MYOM3, Myomesin-3 in Sus scrofa

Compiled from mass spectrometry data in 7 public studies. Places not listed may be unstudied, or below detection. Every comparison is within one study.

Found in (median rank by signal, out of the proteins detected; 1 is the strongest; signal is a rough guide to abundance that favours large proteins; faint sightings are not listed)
heart | rank 61 of 1400 (1 study)
heart left ventricle | rank 120 of 1300 (1 study)
longissimus dorsi muscle | rank 270 of 5100 (1 study)
vocal fold | rank 170 of 1600 (1 study)
heart | rank 250 of 2400 (1 study)
skeletal muscle | rank 240 of 1900 (2 studies, 190 to 300)
fermented sausage (Sus scrofa with Lactococcus lactis) | rank 1100 of 1900 (1 study)